## Nucleolar protein 58 (NOP58), Homo sapiens [Q9Y2X3] (entries 1 to 273 of 1093)

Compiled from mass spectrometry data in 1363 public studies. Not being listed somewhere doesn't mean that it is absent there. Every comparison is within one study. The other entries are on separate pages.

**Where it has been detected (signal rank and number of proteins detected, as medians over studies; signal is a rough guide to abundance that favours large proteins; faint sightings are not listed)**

femoral artery [#88 of 3600 (1 study)]
pancreatic stroma [#110 of 5300 (1 study)]
CHP-212 cells [#66 of 1900 (1 study)]
KYSE-270 cells [#180 of 8300 (1 study)]
Flp-In T-REx 293 cells [#190 of 8300 (1 study)]
peripheral blood AML blasts [#180 of 5500 (1 study)]
peripheral blood leukocytes [#150 of 4100 (1 study)]
D283 Med cells [#240 of 9600 (1 study)]
SU.86.86 cells [#220 of 7900 (1 study)]
N/TERT-1 keratinocytes [#230 of 6900 (1 study)]
peripheral blood leukemia cells [#210 of 5600 (3 studies, 200 to 290)]
HMC3 cells [#270 of 8100 (2 studies, 250 to 290)]
naive T cells [#230 of 5400 (1 study)]
CD8+ CAR-T cells [#250 of 6400 (1 study)]
1BR3-hTERT cells [#280 of 7400 (1 study)]
CD34+ hematopoietic stem/progenitor cells [#280 of 7000 (1 study)]
OMM2.3 cells [#190 of 3300 (1 study)]
trophectoderm-like cells [#320 of 8600 (1 study)]
HEK293T cells (Homo sapiens with Severe acute respiratory syndrome coronavirus 2) [#250 of 5200 (1 study)]
TIG-3 cells [#290 of 6700 (1 study)]
cultured cancer cells [#320 of 8300 (1 study)]
KMS-34 cells [#240 of 4700 (1 study)]
SW480 and SW620 cells [#220 of 3700 (1 study)]
pancreatic cancer cells [#300 of 6300 (3 studies, 220 to 570)]
memory T cells [#280 of 5500 (1 study)]
RCC4 cells [#300 of 6300 (1 study)]
GP2d cells [#300 of 6200 (1 study)]
451Lu cells [#240 of 4000 (1 study)]
SK-MEL-2 cells [#320 of 6600 (1 study)]
RC-K8 cells [#350 of 7800 (1 study)]
CD4+ T cells [#290 of 5200 (4 studies, 120 to 500)]
PSN1 cells [#390 of 8900 (1 study)]
CD3+ T cells [#230 of 3100 (1 study)]
SNU-C5 cells (Homo sapiens with Escherichia coli) [#400 of 9100 (1 study)]
MEL202 R625G-DEG cells [#380 of 7900 (1 study)]
iPSC-derived cardiac cells [#350 of 6800 (1 study)]
KBM-7 cells [#370 of 7500 (1 study)]
acute myeloid leukemia cells [#280 of 4300 (1 study)]
Kasumi-1 cells [#290 of 4500 (3 studies, 280 to 1000)]
HEL92.1.7 cells [#330 of 5800 (1 study)]
SF188 cells [#230 of 2800 (1 study)]
PLB-985 cells [#340 of 5900 (1 study)]
embryonic stem cells [#370 of 7100 (6 studies, 170 to 730)]
RPMI-8226 cells [#310 of 4900 (3 studies, 210 to 730)]
LP-1 cells [#400 of 8100 (1 study)]
T-REx-293 cells [#380 of 7100 (2 studies, 250 to 500)]
COR-L24 cells [#410 of 8500 (1 study)]
A375R cells [#340 of 5600 (1 study)]
NALM-6 cells [#410 of 8100 (1 study)]
LS180 cells [#480 of 11000 (1 study)]
conventional CD4+ T cells [#250 of 3000 (1 study)]
Patu-T cells [#240 of 2800 (1 study)]
HL-60 cells [#310 of 4600 (6 studies, 230 to 550)]
naive pluripotent stem cells [#300 of 4300 (1 study)]
bone marrow plasma cells [#330 of 4900 (2 studies, 230 to 430)]
urothelial tumor cells [#280 of 3700 (1 study)]
regulatory T cells [#260 of 3100 (1 study)]
Ewing sarcoma xenograft tumors (Homo sapiens with Mus musculus) [#350 of 5600 (1 study)]
HepAD38 cells [#310 of 4400 (1 study)]
OCI-AML2 cells [#350 of 5200 (2 studies, 260 to 440)]
NCI-H929 cells [#450 of 8500 (1 study)]
Huh7 cells (Homo sapiens with MERS coronavirus) [#400 of 6900 (1 study)]
myospheres [#240 of 2500 (1 study)]
AML blasts [#370 of 5800 (2 studies, 360 to 390)]
SK-N-BE(2) cells (Homo sapiens with Human alphaherpesvirus 3) [#370 of 5600 (1 study)]
KM12 cells [#360 of 5500 (2 studies, 200 to 530)]
embryoid bodies [#420 of 7200 (1 study)]
SIG-M5 cells [#380 of 5800 (1 study)]
lentoid bodies [#460 of 8700 (1 study)]
RKO cells [#360 of 5200 (9 studies, middle half 270 to 410)]
1321N1 cells [#520 of 11000 (1 study)]
HSC-6 cells [#280 of 3200 (1 study)]
urothelial tumoroids [#310 of 3800 (1 study)]
CD4+CCR6+ T cells [#350 of 5000 (1 study)]
KG-1 cells [#390 of 6000 (1 study)]
SNU-C5 cells [#450 of 8000 (1 study)]
induced regulatory T cells [#300 of 3500 (1 study)]
T2 cells [#350 of 4700 (1 study)]
JeKo-1 cells [#380 of 5500 (1 study)]
OCI-AML5 cells [#390 of 5900 (1 study)]
MEG-01 cells [#440 of 7300 (2 studies, 240 to 640)]
OPM-2 cells [#460 of 8100 (1 study)]
ovarian clear cell carcinoma cells [#410 of 6100 (1 study)]
iPSC-derived neural cells [#480 of 8300 (1 study)]
proximal tubular epithelial cells [#420 of 6400 (1 study)]
KG-1a cells [#410 of 6000 (1 study)]
A549 cells (Homo sapiens with Human adenovirus C serotype 5) [#400 of 5600 (1 study)]
intermediate monocytes [#340 of 4100 (1 study)]
RS4;11 cells [#410 of 5800 (1 study)]
pluripotent stem cells [#400 of 5600 (1 study)]
H1688 cells [#260 of 2200 (1 study)]
iPS cells [#320 of 3400 (5 studies, 250 to 680)]
gastric cancer cell lines [#480 of 7500 (1 study)]
MD55A3 cells [#490 of 7700 (1 study)]
skin tumor [#450 of 6500 (1 study)]
LPS141 cells [#460 of 6600 (1 study)]
ME-1 cells [#430 of 5800 (1 study)]
H460 cells [#390 of 4800 (2 studies, 350 to 430)]
293T cells (Homo sapiens with Severe acute respiratory syndrome coronavirus 2) [#500 of 7600 (1 study)]
LS174T cells [#390 of 4700 (2 studies, 240 to 540)]
NCI-H660 cells [#560 of 9500 (1 study)]
H4 cells [#410 of 5100 (1 study)]
Calu-3 cells [#500 of 7400 (2 studies, 450 to 550)]
mobilized peripheral blood CD34+ cells [#530 of 8300 (1 study)]
T-ALL cells [#400 of 4800 (2 studies, 390 to 410)]
SD-1 cells [#440 of 5700 (1 study)]
patient-derived tumoroids [#470 of 6600 (1 study)]
JJN-3 cells [#540 of 8400 (1 study)]
induced pluripotent stem cells [#490 of 7000 (20 studies, middle half 370 to 840)]
SK-N-BE(2)-C cells [#410 of 4700 (1 study)]
leukemic stem/progenitor cells [#530 of 7800 (1 study)]
SK-MEL-28 cells [#500 of 7000 (2 studies, 480 to 510)]
UT-7 cells [#460 of 5900 (1 study)]
SUIT-2.028 cells [#250 of 1700 (1 study)]
TT cells [#540 of 8100 (1 study)]
bladder cancer cell lines [#420 of 4900 (1 study)]
MDA-MB-435 cells [#270 of 2000 (1 study)]
A673 cells [#470 of 5900 (2 studies, 360 to 570)]
lung microvascular endothelial cells [#420 of 4600 (1 study)]
LM2 cells [#530 of 7400 (1 study)]
293T cells [#460 of 5400 (2 studies, 420 to 490)]
urothelial cells [#540 of 7500 (1 study)]
NCI-H1568 cells [#530 of 7200 (1 study)]
naive B cells [#360 of 3300 (2 studies, 330 to 400)]
low-grade serous ovarian cancer cells [#370 of 3400 (1 study)]
urothelial cells (Homo sapiens with BK polyomavirus) [#550 of 7500 (1 study)]
ML-2 cells [#490 of 5800 (1 study)]
medulloblastoma tumor [#580 of 8300 (1 study)]
tumor pericytes [#480 of 5600 (1 study)]
LM3 cells [#470 of 5300 (1 study)]
Flp-In 293 cells [#570 of 7700 (1 study)]
EA.hy926 cells [#580 of 7900 (2 studies, 480 to 680)]
H1299 cells [#560 of 7300 (3 studies, 520 to 3500)]
CD8+ T cells [#340 of 2600 (3 studies, 230 to 540)]
HCT116 cells [#470 of 5100 (34 studies, middle half 350 to 570)]
EOL-1 cells [#500 of 5900 (1 study)]
stem cell-derived cerebral organoids [#490 of 5600 (1 study)]
SW480 cells [#530 of 6500 (9 studies, middle half 480 to 840)]
BT-20 cells [#600 of 8100 (1 study)]
HAP1 cells [#560 of 7000 (12 studies, middle half 420 to 640)]
Huh7 cells (Homo sapiens with Severe acute respiratory syndrome coronavirus 2) [#510 of 5900 (2 studies, 470 to 550)]
iPSC-derived neuronal cells [#580 of 7600 (1 study)]
HUVEC-CS cells [#520 of 5900 (1 study)]
SET-2 cells [#520 of 5900 (1 study)]
SCC13 cells [#450 of 4400 (1 study)]
NB4 cells [#480 of 4900 (2 studies, 420 to 530)]
iPSC-derived cardiomyocyte differentiation culture [#450 of 4400 (1 study)]
AML cells [#520 of 5800 (4 studies, 300 to 730)]
WaGa cells (Homo sapiens with Merkel cell polyomavirus) [#440 of 4200 (1 study)]
A549 cells (Homo sapiens with Simian adenovirus Y25 with Severe acute respiratory syndrome coronavirus 2) [#550 of 6400 (1 study)]
prostate cancer cells [#470 of 4500 (4 studies, 390 to 710)]
iPSC-derived retinal pigment epithelium [#600 of 7600 (1 study)]
OCI-Ly1 cells [#620 of 7900 (1 study)]
NBL-S cells [#430 of 3900 (1 study)]
craniopharyngioma [#420 of 3600 (1 study)]
MIA PaCa-2 cells [#500 of 5200 (12 studies, middle half 450 to 650)]
Caco-2 cells (Homo sapiens with Severe acute respiratory syndrome coronavirus 2) [#500 of 5100 (4 studies, 440 to 870)]
HMy2.C1R cells [#620 of 7700 (1 study)]
choroid plexus organoids [#560 of 6300 (1 study)]
SKM-1 cells [#550 of 6000 (1 study)]
SCC-25 cells [#400 of 3300 (1 study)]
Calu-3 cells (Homo sapiens with Severe acute respiratory syndrome coronavirus 2) [#610 of 7400 (4 studies, 440 to 700)]
Huh7 cells [#590 of 6900 (13 studies, middle half 500 to 960)]
CD34+ bone marrow cells [#460 of 4100 (1 study)]
Caco-2 cells [#510 of 5200 (5 studies, 260 to 1500)]
cultured breast cell line [#590 of 6900 (1 study)]
liver sinusoidal endothelial cells [#590 of 6800 (1 study)]
liver metastasis [#600 of 7000 (1 study)]
OV231 cells [#610 of 7200 (1 study)]
RH36 cells [#470 of 4300 (1 study)]
22Rv1 cells [#510 of 5100 (9 studies, middle half 450 to 790)]
NCI-H2030 cells [#540 of 5600 (2 studies, 490 to 590)]
activated CD4+ T cells [#420 of 3400 (1 study)]
B cells [#390 of 2900 (3 studies, 260 to 1100)]
A375 cells [#560 of 5900 (14 studies, middle half 380 to 640)]
SW620 cells [#520 of 5000 (6 studies, 340 to 1100)]
low-grade serous ovarian carcinoma cell lines [#540 of 5500 (1 study)]
SUM159PT cells [#550 of 5600 (6 studies, 200 to 740)]
PeTa cells [#450 of 3700 (1 study)]
AMO-1 cells [#470 of 3900 (2 studies, 420 to 510)]
SW1990 cells [#620 of 7000 (1 study)]
QBI-293 cells [#620 of 7000 (1 study)]
cervical squamous cell carcinoma cells [#600 of 6300 (1 study)]
A1847 cells [#500 of 4400 (1 study)]
BT40 cells [#510 of 4600 (1 study)]
PC-3 and PC-3M cells [#380 of 2600 (1 study)]
ERα-CALUX cells [#520 of 4700 (1 study)]
BT-549 cells [#580 of 5900 (4 studies, 540 to 1600)]
OCI-AML3 cells [#500 of 4300 (3 studies, 300 to 530)]
U-87 MG cells [#540 of 5200 (4 studies, 310 to 700)]
Hep3B2.1-7 cells [#620 of 6600 (1 study)]
iPSC-derived astrocytes [#630 of 6800 (4 studies, 440 to 730)]
MCF7 and T47D cells [#660 of 7400 (1 study)]
chronic lymphocytic leukemia cells [#470 of 3800 (3 studies, 210 to 1200)]
iPSC-derived midbrain progenitor cells [#630 of 6700 (1 study)]
prostate tumor xenograft [#300 of 1500 (1 study)]
ovarian tumor [#660 of 7300 (3 studies, 510 to 1700)]
LNCaP cells [#550 of 5000 (8 studies, middle half 330 to 770)]
H1944 cells [#400 of 2700 (1 study)]
DLD-1 cells [#480 of 3800 (9 studies, middle half 370 to 590)]
telencephalic organoids [#600 of 5900 (1 study)]
iPSC-derived neurons [#640 of 6800 (6 studies, 290 to 4700)]
H441 cells [#680 of 7600 (3 studies, 500 to 860)]
THP-1 cells (Homo sapiens with Semliki Forest virus) [#550 of 4900 (1 study)]
A549 cells (Homo sapiens with Influenza A virus) [#660 of 7100 (4 studies, 230 to 940)]
MelJuSo cells [#560 of 5000 (2 studies, 310 to 810)]
fibroblasts (Homo sapiens with human cytomegalovirus) [#640 of 6600 (1 study)]
lymphoblastoid cells [#480 of 3600 (2 studies, 290 to 670)]
medulloblastoma [#700 of 7700 (2 studies, 560 to 830)]
enteroids [#630 of 6300 (1 study)]
P12-ICHIKAWA cells [#460 of 3300 (1 study)]
Burkitt lymphoma tumor [#560 of 4900 (1 study)]
Panc 10.05 cells [#590 of 5500 (1 study)]
MO3.13 cells [#330 of 1700 (3 studies, 280 to 520)]
BxPC-3 cells [#470 of 3300 (3 studies, 460 to 750)]
Merkel cell carcinoma xenograft tumor (Homo sapiens with Mus musculus) [#840 of 11000 (1 study)]
colon cancer cells [#630 of 6100 (1 study)]
MM.1S cells [#610 of 5600 (8 studies, middle half 280 to 670)]
tumor [#640 of 6200 (1 study)]
U2OS cells [#560 of 4800 (20 studies, middle half 420 to 1200)]
NLF cells [#490 of 3600 (1 study)]
neural progenitor cells [#660 of 6500 (4 studies, 210 to 840)]
HT-1080 cells [#580 of 5000 (5 studies, 470 to 770)]
SeAx cells [#480 of 3500 (1 study)]
HPB-ALL cells [#470 of 3200 (1 study)]
BPH1 cells [#330 of 1600 (1 study)]
thymus [#460 of 3100 (1 study)]
MOLM-13 cells [#580 of 4800 (4 studies, 410 to 710)]
SNU-387 cells [#660 of 6300 (2 studies, 280 to 1000)]
EGI-1 cells [#640 of 5800 (1 study)]
HEK293 cells [#620 of 5500 (52 studies, middle half 440 to 1100)]
JHOC-5 cells [#700 of 6900 (2 studies, 410 to 980)]
hCMEC/D3 cells [#620 of 5500 (2 studies, 380 to 860)]
SH-SY5Y cells [#710 of 7100 (15 studies, middle half 580 to 980)]
SKOV3-IP1 cells [#670 of 6300 (1 study)]
U937 cells [#620 of 5400 (6 studies, 440 to 960)]
fibroblasts (Homo sapiens with Human betaherpesvirus 5) [#700 of 6900 (1 study)]
92-1 cells [#460 of 2900 (1 study)]
MFM223 and MDA-MB-231 cells [#700 of 6900 (1 study)]
U1 cells (Homo sapiens with Human immunodeficiency virus 1) [#680 of 6400 (1 study)]
C1R cells [#400 of 2200 (1 study)]
neurons [#650 of 5800 (1 study)]
MOLT-16 cells [#500 of 3400 (1 study)]
PEO1 cells [#680 of 6300 (1 study)]
lymphoma cell lines [#820 of 9100 (1 study)]
C3A cells [#500 of 3400 (1 study)]
CCRF-CEM cells [#520 of 3600 (1 study)]
A549-ACE2 cells (Homo sapiens with Severe acute respiratory syndrome coronavirus 2) [#650 of 5700 (3 studies, 560 to 1100)]
AC16 cells (Homo sapiens with Severe acute respiratory syndrome coronavirus 2) [#570 of 4400 (1 study)]
intrahepatic cholangiocarcinoma cell lines [#440 of 2700 (1 study)]
A549 cells [#680 of 6200 (29 studies, middle half 570 to 950)]
umbilical cord blood [#400 of 2200 (1 study)]
organotypic epidermis [#710 of 6700 (1 study)]
C-28/I2 cells [#540 of 3800 (1 study)]
hepatic stellate cells [#700 of 6400 (1 study)]
Ramos cells [#590 of 4500 (5 studies, 410 to 3100)]
cancer cell lines [#730 of 6900 (2 studies, 600 to 850)]
mesenchymal stem cells [#610 of 4800 (4 studies, 560 to 1000)]
Panc-1 cells [#660 of 5600 (8 studies, middle half 550 to 720)]
LS1034 cells [#780 of 7900 (1 study)]
double-positive cells [#670 of 5800 (1 study)]
HBEC3-KT cells [#600 of 4600 (1 study)]
BE(2)-C cells [#650 of 5400 (2 studies, 430 to 880)]
HEK293T cells [#640 of 5300 (46 studies, middle half 390 to 980)]
amniotic fluid cells [#460 of 2700 (1 study)]
NUGC cells [#420 of 2200 (1 study)]
LNCaP-abl cells [#390 of 1900 (1 study)]
Mono-Mac-6 cells [#700 of 6000 (1 study)]
MKN cells [#420 of 2200 (1 study)]
cortical plate [#460 of 2600 (1 study)]
PEER cells [#520 of 3400 (1 study)]
glioblastoma stem cells [#490 of 2900 (2 studies, 340 to 640)]
hESC-derived organoids [#770 of 7200 (1 study)]